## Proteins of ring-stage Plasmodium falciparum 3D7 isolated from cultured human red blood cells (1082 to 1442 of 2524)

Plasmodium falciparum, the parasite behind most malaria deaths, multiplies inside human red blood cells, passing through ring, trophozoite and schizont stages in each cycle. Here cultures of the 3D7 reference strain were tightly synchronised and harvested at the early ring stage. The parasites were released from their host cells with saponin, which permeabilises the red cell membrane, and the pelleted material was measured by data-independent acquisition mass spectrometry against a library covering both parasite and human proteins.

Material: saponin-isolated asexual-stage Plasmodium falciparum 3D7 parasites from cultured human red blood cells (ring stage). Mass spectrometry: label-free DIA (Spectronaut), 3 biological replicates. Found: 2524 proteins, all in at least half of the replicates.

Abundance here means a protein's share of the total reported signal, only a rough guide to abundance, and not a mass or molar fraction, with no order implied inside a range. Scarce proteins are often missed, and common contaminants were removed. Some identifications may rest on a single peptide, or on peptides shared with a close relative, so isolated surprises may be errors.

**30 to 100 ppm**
  ACHE Acetylcholinesterase from Homo sapiens
  ACTG1 Actin, cytoplasmic 2 from Homo sapiens
  CPT1A Carnitine O-palmitoyltransferase 1, liver isoform from Homo sapiens
  ESD S-formylglutathione hydrolase from Homo sapiens
  HINT1 Adenosine 5'-monophosphoramidase HINT1 from Homo sapiens
  LGALS3 Galectin-3 from Homo sapiens
  MTHFD1 C-1-tetrahydrofolate synthase, cytoplasmic from Homo sapiens
  PF3D7_0106100 V-type proton ATPase subunit C, putative
  PF3D7_0111500 UMP-CMP kinase, putative
  PF3D7_0202200 EMP1-trafficking protein
  PF3D7_0212400 conserved Plasmodium membrane protein, unknown function
  PF3D7_0304200 EH domain-containing protein
  PF3D7_0308300 conserved Plasmodium protein, unknown function
  PF3D7_0404700 dipeptidyl aminopeptidase 3
  PF3D7_0508900 conserved Plasmodium protein, unknown function
  PF3D7_0519800 EELM2 domain-containing protein, putative
  PF3D7_0523100 mitochondrial-processing peptidase subunit alpha, putative
  PF3D7_0527900 ATP-dependent RNA helicase DDX41, putative
  PF3D7_0528000 proteasome maturation factor UMP1, putative
  PF3D7_0614900 conserved Plasmodium membrane protein, unknown function
  PF3D7_0615000 conserved Plasmodium protein, unknown function
  PF3D7_0806500 DnaJ protein, putative
  PF3D7_0811200 ER membrane protein complex subunit 1, putative
  PF3D7_0817500 histidine triad nucleotide-binding protein 1
  PF3D7_0919400 protein disulfide isomerase
  PF3D7_0926400 monocarboxylate transporter, putative
  PF3D7_0927300 fumarate hydratase
  PF3D7_1001600 exported lipase 2
  PF3D7_1011000 inner membrane complex sub-compartment protein 1
  PF3D7_1014100 merozoite surface protein MSA180, putative
  PF3D7_1021600 deoxyribose-phosphate aldolase, putative
  PF3D7_1022500 citrate synthase, mitochondrial, putative
  PF3D7_1110100 conserved Plasmodium protein, unknown function
  PF3D7_1115300 cysteine proteinase falcipain 2b
  PF3D7_1116300 peptidyl-prolyl cis-trans isomerase
  PF3D7_1134200 conserved Plasmodium protein, unknown function
  PF3D7_1205600 tetratricopeptide repeat protein, putative
  PF3D7_1215900 serpentine receptor, putative
  PF3D7_1221200 conserved Plasmodium protein, unknown function
  PF3D7_1322800 conserved protein, unknown function
  PF3D7_1329100 myosin F, putative
  PF3D7_1344300 zinc finger protein, putative
  PF3D7_1354400 V-type proton ATPase 21 kDa proteolipid subunit, putative
  PF3D7_1368200 ABC transporter E family member 1, putative
  PF3D7_1427800 exosome complex component RRP41
  PF3D7_1437200 ribonucleoside-diphosphate reductase large subunit, putative
  PF3D7_1447200 conserved protein, unknown function
  PF3D7_1459800 bax inhibitor 1, putative
  PPA1 Inorganic pyrophosphatase from Homo sapiens
  TMT1A Thiol S-methyltransferase TMT1A from Homo sapiens
  TPI1 Triosephosphate isomerase from Homo sapiens

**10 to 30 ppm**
  ABCG2 Broad substrate specificity ATP-binding cassette transporter ABCG2 from Homo sapiens
  ACP1 Low molecular weight phosphotyrosine protein phosphatase from Homo sapiens
  ACTA2/ACTG2/ACTC1/… Actin, aortic smooth muscle from Homo sapiens
  ALDH9A1 4-trimethylaminobutyraldehyde dehydrogenase from Homo sapiens
  ATL3 Atlastin-3 from Homo sapiens
  ATP1A1 Sodium/potassium-transporting ATPase subunit alpha-1 from Homo sapiens
  BLVRA Biliverdin reductase A from Homo sapiens
  CHMP6 Charged multivesicular body protein 6 from Homo sapiens
  COPS3 COP9 signalosome complex subunit 3 from Homo sapiens
  CWF19L2 CWF19-like protein 2 from Homo sapiens
  DDI2 Protein DDI1 homolog 2 from Homo sapiens
  DHX9 ATP-dependent RNA helicase A from Homo sapiens
  EIF5A/EIF5AL1/EIF5A2 Eukaryotic translation initiation factor 5A-1 from Homo sapiens
  FEN1 Flap endonuclease 1 from Homo sapiens
  GAPVD1 GTPase-activating protein and VPS9 domain-containing protein 1 from Homo sapiens
  GCLC Glutamate--cysteine ligase catalytic subunit from Homo sapiens
  GFUS GDP-L-fucose synthase from Homo sapiens
  GNAI3 Guanine nucleotide-binding protein G(i) subunit alpha-3 from Homo sapiens
  GNB2/GNB4 Guanine nucleotide-binding protein G(I)/G(S)/G(T) subunit beta-2 from Homo sapiens
  H2AC4/H2AC11/H2AC7/… Histone H2A type 1-B/E from Homo sapiens
  HSPA5 Endoplasmic reticulum chaperone BiP from Homo sapiens
  KPNA5/KPNA6 Importin subunit alpha-6 from Homo sapiens
  KRT8 Keratin, type II cytoskeletal 8 from Homo sapiens
  LANCL1 Glutathione S-transferase LANCL1 from Homo sapiens
  MPST 3-mercaptopyruvate sulfurtransferase from Homo sapiens
  MYL4 Myosin light chain 4 from Homo sapiens
  PDCD6IP Programmed cell death 6-interacting protein from Homo sapiens
  PDIA3 Protein disulfide-isomerase A3 from Homo sapiens
  PF3D7_0102900 aspartate--tRNA ligase
  PF3D7_0103200 nucleoside transporter 4
  PF3D7_0103900 parasite-infected erythrocyte surface protein
  PF3D7_0105600 conserved Plasmodium protein, unknown function
  PF3D7_0109950 conserved protein, unknown function
  PF3D7_0110400 DNA-directed RNA polymerase II subunit RPB9, putative
  PF3D7_0110700 chromatin assembly factor 1 protein WD40 domain, putative
  PF3D7_0110800 transcription initiation factor TFIIB, putative
  PF3D7_0207500 serine repeat antigen 6
  PF3D7_0213500 tetratricopeptide repeat protein, putative
  PF3D7_0213700 conserved protein, unknown function
  PF3D7_0217900 conserved Plasmodium protein, unknown function
  PF3D7_0218700 pre-mRNA-processing protein 45, putative
  PF3D7_0302900 exportin-1, putative
  PF3D7_0303400 palmitoyltransferase DHHC1
  PF3D7_0305600 DNA-(apurinic or apyrimidinic site) lyase, putative
  PF3D7_0306100 conserved Plasmodium protein, unknown function
  PF3D7_0306600 ATP synthase-associated protein, putative
  PF3D7_0307500 spindle and kinetochore-associated protein 2, putative
  PF3D7_0308000 DNA polymerase delta small subunit, putative
  PF3D7_0308500 activator of Hsp90 ATPase, putative
  PF3D7_0308900 splicing factor 3B subunit 1, putative
  PF3D7_0309600 60S acidic ribosomal protein P2
  PF3D7_0310600 eukaryotic translation initiation factor 3 subunit K, putative, unspecified product
  PF3D7_0312400 glycogen synthase kinase 3
  PF3D7_0316500 kinetochore protein NUF2, putative
  PF3D7_0317800 26S proteasome non-ATPase regulatory subunit 9, putative
  PF3D7_0318100 stomatin-like protein, putative
  PF3D7_0319500 RNA-binding protein, putative
  PF3D7_0319700 ABC transporter I family member 1, putative
  PF3D7_0323700 U4/U6.U5 tri-snRNP-associated protein 1, putative
  PF3D7_0402400 Plasmodium exported protein, unknown function
  PF3D7_0406400 cytosolic glyoxalase II
  PF3D7_0406700 conserved Plasmodium protein, unknown function
  PF3D7_0410800 conserved Plasmodium protein, unknown function
  PF3D7_0411900 DNA polymerase alpha catalytic subunit A
  PF3D7_0413700 lysine decarboxylase-like protein, putative
  PF3D7_0413900 ubiquitin carboxyl-terminal hydrolase 13, putative
  PF3D7_0415500 nuclear cap-binding protein subunit 2, putative
  PF3D7_0416200 conserved protein, unknown function
  PF3D7_0419400 conserved Plasmodium protein, unknown function
  PF3D7_0419800 60S ribosomal protein L7ae/L30e, putative
  PF3D7_0502100 HCNGP-like protein
  PF3D7_0502400 merozoite surface protein 8
  PF3D7_0511500 RNA pseudouridylate synthase, putative
  PF3D7_0516700 ubiquitin carboxyl-terminal hydrolase 2, putative
  PF3D7_0519900 conserved protein, unknown function
  PF3D7_0520400 single-stranded DNA-binding protein, putative
  PF3D7_0524400 ribosome-interacting GTPase 1, putative
  PF3D7_0526900 transmembrane emp24 domain-containing protein, putative
  PF3D7_0528400 palmitoyltransferase DHHC7
  PF3D7_0528700 peptidyl-prolyl cis-trans isomerase
  PF3D7_0529400 conserved Plasmodium protein, unknown function
  PF3D7_0530000 conserved Plasmodium protein, unknown function
  PF3D7_0530200 phosphoenolpyruvate/phosphate translocator
  PF3D7_0530900 formin 1
  PF3D7_0602100 ATP-dependent RNA helicase, putative
  PF3D7_0603400 trophozoite exported protein 1
  PF3D7_0606200 ubiquitin-conjugating enzyme E2 PEX4, putative
  PF3D7_0606600 conserved Plasmodium protein, unknown function
  PF3D7_0606900 glutaredoxin-like protein
  PF3D7_0611400 SWIB/MDM2 domain-containing protein
  PF3D7_0613900 myosin E, putative
  PF3D7_0614400 pre-mRNA-splicing factor CWF7, putative
  PF3D7_0616200 kinetochore protein NDC80, putative
  PF3D7_0616800 malate:quinone oxidoreductase
  PF3D7_0618200 conserved protein, unknown function
  PF3D7_0623500 superoxide dismutase
  PF3D7_0627300 E3 ubiquitin-protein ligase RNF5, putative
  PF3D7_0628300 choline/ethanolaminephosphotransferase, putative
  PF3D7_0628600 DNA methyltransferase 1-associated protein 1, putative
  PF3D7_0629800 cullin-like protein, putative
  PF3D7_0703600 conserved protein, unknown function
  PF3D7_0704100 conserved Plasmodium membrane protein, unknown function
  PF3D7_0707700 E3 ubiquitin-protein ligase, putative
  PF3D7_0709100 Cg1 protein
  PF3D7_0710100 conserved protein, unknown function
  PF3D7_0711400 histone deacetylase complex subunit SAP18, putative
  PF3D7_0714200 conserved Plasmodium protein, unknown function
  PF3D7_0715300 calcium/calmodulin-dependent protein kinase, putative
  PF3D7_0715900 cation diffusion facilitator family protein, putative
  PF3D7_0717500 calcium-dependent protein kinase 4
  PF3D7_0717700 serine--tRNA ligase, putative
  PF3D7_0719300 actin-related protein, putative
  PF3D7_0719700 40S ribosomal protein S10, putative
  PF3D7_0720700 phosphoinositide-binding protein, putative
  PF3D7_0721800 conserved Plasmodium protein, unknown function
  PF3D7_0722500 pre-mRNA-splicing factor CWC15, putative
  PF3D7_0723800 conserved Plasmodium protein, unknown function
  PF3D7_0726500 ubiquitin carboxyl-terminal hydrolase, putative
  PF3D7_0731100 EMP1-trafficking protein
  PF3D7_0801600 conserved protein, unknown function
  PF3D7_0801800 mannose-6-phosphate isomerase, putative
  PF3D7_0802600 adenylyl cyclase beta
  PF3D7_0804900 GTPase-activating protein, putative
  PF3D7_0807500 proteasome subunit alpha type-6, putative
  PF3D7_0810500 protein phosphatase PPM7, putative
  PF3D7_0814900 superoxide dismutase
  PF3D7_0815500 conserved Plasmodium protein, unknown function
  PF3D7_0817600 conserved protein, unknown function
  PF3D7_0821000 conserved Plasmodium protein, unknown function
  PF3D7_0821600 polyribonucleotide 5'-hydroxyl-kinase Clp1, putative
  PF3D7_0822800 U5 small nuclear ribonucleoprotein 40 kDa protein, putative
  PF3D7_0823100 RWD domain-containing protein, putative
  PF3D7_0823300 histone acetyltransferase GCN5
  PF3D7_0824400 nucleoside transporter 2
  PF3D7_0828300 conserved protein, unknown function
  PF3D7_0831600 cytoadherence linked asexual protein 8
  PF3D7_0903100 protein RER1, putative
  PF3D7_0903500 nucleoporin NUP138, putative
  PF3D7_0904000 GTPase-activating protein, putative
  PF3D7_0904100 AP-4 complex subunit epsilon, putative
  PF3D7_0904400 signal peptidase complex subunit 3, putative
  PF3D7_0905900 coatomer subunit beta, putative
  PF3D7_0907700 proteasome activator 28 subunit beta, putative
  PF3D7_0908000 plasma membrane protein 1, putative
  PF3D7_0912900 26S proteasome regulatory subunit RPN8, putative
  PF3D7_0915700 cytochrome c oxidase subunit ApiCOX30, putative
  PF3D7_0917600 pre-mRNA-splicing factor ATP-dependent RNA helicase PRP43, putative
  PF3D7_0919900 regulator of chromosome condensation-PP1-interacting protein
  PF3D7_0920700 CRAL/TRIO domain-containing protein, putative
  PF3D7_0930800 conserved Plasmodium membrane protein, unknown function
  PF3D7_0933600 mitochondrial-processing peptidase subunit beta, putative
  PF3D7_0936000 ring-exported protein 2
  PF3D7_1007700 AP2 domain transcription factor AP2-I
  PF3D7_1008100 zinc finger protein, putative
  PF3D7_1011400 proteasome subunit beta type-5
  PF3D7_1014700 prohibitin 2, putative
  PF3D7_1015200 cysteine--tRNA ligase
  PF3D7_1017000 DNA polymerase delta catalytic subunit
  PF3D7_1018200 serine/threonine protein phosphatase 8, putative
  PF3D7_1021500 ATP-dependent RNA helicase ROK1, putative
  PF3D7_1021900 PHAX domain-containing protein, putative
  PF3D7_1024800 exported protein 3
  PF3D7_1025100 glutamine--fructose-6-phosphate aminotransferase
  PF3D7_1026000 conserved Plasmodium protein, unknown function
  PF3D7_1028600 conserved Plasmodium protein, unknown function
  PF3D7_1030000 transcription elongation factor SPT4, putative
  PF3D7_1030500 26S proteasome regulatory subunit RPN9, putative
  PF3D7_1032100 mRNA-decapping enzyme subunit 1, putative
  PF3D7_1033400 haloacid dehalogenase-like hydrolase
  PF3D7_1034400 flavoprotein subunit of succinate dehydrogenase
  PF3D7_1037500 dynamin-like protein
  PF3D7_1039700 Pfmc-2TM Maurer's cleft two transmembrane protein
  PF3D7_1100200 erythrocyte membrane protein 1, PfEMP1
  PF3D7_1107000 U6 snRNA-associated Sm-like protein LSm4, putative
  PF3D7_1110200 pre-mRNA-processing factor 6, putative
  PF3D7_1111100 replication factor C subunit 5, putative
  PF3D7_1111300 protein transport protein BOS1, putative
  PF3D7_1113300 UDP-galactose transporter, putative
  PF3D7_1114700 serine/threonine protein kinase, putative
  PF3D7_1116100 serine esterase, putative
  PF3D7_1119800 alternative splicing factor ASF-1, putative
  PF3D7_1120500 tRNA nucleotidyltransferase, putative
  PF3D7_1124000 endoplasmic reticulum oxidoreductin, putative
  PF3D7_1124300 conserved protein, unknown function
  PF3D7_1124900 60S ribosomal protein L35, putative
  PF3D7_1128100 prefoldin subunit 5, putative
  PF3D7_1128200 multiprotein-bridging factor 1, putative
  PF3D7_1128900 conserved protein, unknown function
  PF3D7_1132000 ubiquitin-like protein, putative
  PF3D7_1133800 RNA (uracil-5-)methyltransferase, putative
  PF3D7_1145100 coatomer subunit gamma, putative
  PF3D7_1149600 DnaJ protein, putative
  PF3D7_1202600 conserved protein, unknown function
  PF3D7_1206700 eukaryotic translation initiation factor 5, putative
  PF3D7_1207000 conserved Plasmodium protein, unknown function
  PF3D7_1208900 protein phosphatase PPM11, putative
  PF3D7_1211700 DNA replication licensing factor MCM5, putative
  PF3D7_1216300 signal recognition particle subunit SRP19
  PF3D7_1224900 splicing factor 3B subunit 6, putative
  PF3D7_1227600 conserved Plasmodium protein, unknown function
  PF3D7_1230800 pre-mRNA-splicing regulator, putative
  PF3D7_1231600 pre-mRNA-splicing factor ATP-dependent RNA helicase PRP2, putative
  PF3D7_1234500 conserved Plasmodium protein, unknown function
  PF3D7_1235200 V-type K+-independent H+-translocating inorganic pyrophosphatase
  PF3D7_1237200 conserved Plasmodium protein, unknown function
  PF3D7_1238300 pre-mRNA-splicing factor CWC22, putative
  PF3D7_1241200 conserved Plasmodium protein, unknown function
  PF3D7_1241900 tetratricopeptide repeat protein, putative
  PF3D7_1242800 rab specific GDP dissociation inhibitor
  PF3D7_1243100 zinc finger protein, putative
  PF3D7_1245100 kinesin-13, putative
  PF3D7_1251300 thymidylate kinase
  PF3D7_1251500 ATP-dependent RNA helicase DRS1, putative
  PF3D7_1302000 EMP1-trafficking protein
  PF3D7_1304000 condensin complex subunit 2, putative
  PF3D7_1309200 protein phosphatase PPM6, putative
  PF3D7_1310000 ATP synthase subunit O, mitochondrial, putative
  PF3D7_1310200 conserved Plasmodium protein, unknown function
  PF3D7_1312800 conserved Plasmodium protein, unknown function
  PF3D7_1318400 structural maintenance of chromosomes protein 2, putative
  PF3D7_1319300 tRNA (guanine(26)-N(2))-dimethyltransferase, putative
  PF3D7_1321700 splicing factor 1
  PF3D7_1323600 conserved protein, unknown function
  PF3D7_1324800 dihydrofolate synthase/folylpolyglutamate synthase
  PF3D7_1326000 conserved Plasmodium protein, unknown function
  PF3D7_1328900 PUB domain-containing protein, putative
  PF3D7_1329000 DNA-directed RNA polymerase III subunit RPC1, putative
  PF3D7_1329500 conserved protein, unknown function
  PF3D7_1330600 elongation factor Tu, putative
  PF3D7_1331800 60S ribosomal protein L23, putative
  PF3D7_1332600 DNA-(apurinic or apyrimidinic site) lyase 1, putative
  PF3D7_1333800 Voldacs domain-containing protein, putative
  PF3D7_1336900 tryptophan--tRNA ligase
  PF3D7_1338100 26S proteasome regulatory subunit RPN3, putative
  PF3D7_1339300 conserved Plasmodium protein, unknown function
  PF3D7_1342400 casein kinase II beta chain
  PF3D7_1345600 inner membrane complex protein
  PF3D7_1345900 kinetochore protein SPC25, putative
  PF3D7_1347200 nucleoside transporter 1
  PF3D7_1348600 conserved Plasmodium protein, unknown function
  PF3D7_1349500 conserved Plasmodium protein, unknown function
  PF3D7_1349600 conserved Plasmodium protein, unknown function
  PF3D7_1353300 conserved Plasmodium protein, unknown function
  PF3D7_1353700 reactive oxygen species modulator 1, putative
  PF3D7_1355100 DNA replication licensing factor MCM6
  PF3D7_1355500 serine/threonine protein phosphatase 5
  PF3D7_1357900 pyrroline-5-carboxylate reductase, putative
  PF3D7_1358100 Sas10 domain-containing protein, putative
  PF3D7_1358200 conserved Plasmodium protein, unknown function
  PF3D7_1361500 PH domain-containing protein, putative
  PF3D7_1364200 nucleoporin NUP205, putative
  PF3D7_1366300 conserved Plasmodium protein, unknown function
  PF3D7_1366600 signal recognition particle receptor subunit alpha, putative
  PF3D7_1367500 NADH-cytochrome b5 reductase, putative
  PF3D7_1367700 alanine--tRNA ligase
  PF3D7_1369700 U2 small nuclear ribonucleoprotein A', putative
  PF3D7_1405600 ribonucleoside-diphosphate reductase small chain, putative
  PF3D7_1405800 ribosome biogenesis protein BOP1, putative
  PF3D7_1406200 transcription elongation factor SPT6, putative
  PF3D7_1412800 glycylpeptide N-tetradecanoyltransferase
  PF3D7_1414000 26S proteasome regulatory subunit RPN13, putative
  PF3D7_1414500 atypical protein kinase, ABC-1 family, putative
  PF3D7_1415400 conserved Plasmodium protein, unknown function
  PF3D7_1418200 conserved Plasmodium protein, unknown function
  PF3D7_1419100 ATP-dependent rRNA helicase SPB4, putative
  PF3D7_1419400 conserved Plasmodium membrane protein, unknown function
  PF3D7_1420600 pantothenate kinase 1, putative
  PF3D7_1423300 serine/threonine protein phosphatase 7
  PF3D7_1425200 enoyl-CoA hydratase, putative
  PF3D7_1426200 protein arginine N-methyltransferase 1
  PF3D7_1433400 zinc finger protein, putative
  PF3D7_1435500 clathrin light chain, putative
  PF3D7_1443400 WD repeat-containing protein
  PF3D7_1448500 conserved Plasmodium protein, unknown function
  PF3D7_1453700 HSP90 co-chaperone p23
  PF3D7_1453900 conserved Plasmodium protein, unknown function
  PF3D7_1454700 6-phosphogluconate dehydrogenase, decarboxylating
  PF3D7_1455500 AP-1 complex subunit gamma, putative
  PF3D7_1457500 vacuolar protein sorting-associated protein 4
  PF3D7_1466800 conserved Plasmodium protein, unknown function
  PF3D7_1466900 conserved Plasmodium protein, unknown function
  PF3D7_1468800 splicing factor U2AF large subunit, putative
  PF3D7_1471200 inorganic anion exchanger, inorganic anion antiporter
  PF3D7_1472600 protein disulfide-isomerase
  PF3D7_1476300 Plasmodium exported protein (PHISTb), unknown function
  PRKCSH Glucosidase 2 subunit beta from Homo sapiens
  PSMC6 26S proteasome regulatory subunit 10B from Homo sapiens
  PSMD2 26S proteasome non-ATPase regulatory subunit 2 from Homo sapiens
  PSMD7 26S proteasome non-ATPase regulatory subunit 7 from Homo sapiens
  PSME2 Proteasome activator complex subunit 2 from Homo sapiens
  PURA Transcriptional activator protein Pur-alpha from Homo sapiens
  RAB2B Ras-related protein Rab-2B from Homo sapiens
  RAB5A Ras-related protein Rab-5A from Homo sapiens
  RALA Ras-related protein Ral-A from Homo sapiens
  SEMA7A Semaphorin-7A from Homo sapiens
  SNCA Alpha-synuclein from Homo sapiens
  SPTBN2 Spectrin beta chain, non-erythrocytic 2 from Homo sapiens
  TALDO1 Transaldolase from Homo sapiens
  TBC1D24 TBC1 domain family member 24 from Homo sapiens
  TLN1 Talin-1 from Homo sapiens
  TMX1 Thioredoxin-related transmembrane protein 1 from Homo sapiens
  TPM4 Tropomyosin alpha-4 chain from Homo sapiens
  TUBA1B Tubulin alpha-1B chain from Homo sapiens
  TXNL1 Thioredoxin-like protein 1 from Homo sapiens
  UGGT1 UDP-glucose:glycoprotein glucosyltransferase 1 from Homo sapiens
  WBP2 WW domain-binding protein 2 from Homo sapiens
  WNK1 Serine/threonine-protein kinase WNK1 from Homo sapiens
  XPO1 Exportin-1 from Homo sapiens
  YWHAZ 14-3-3 protein zeta/delta from Homo sapiens
  ZNF831 Zinc finger protein 831 from Homo sapiens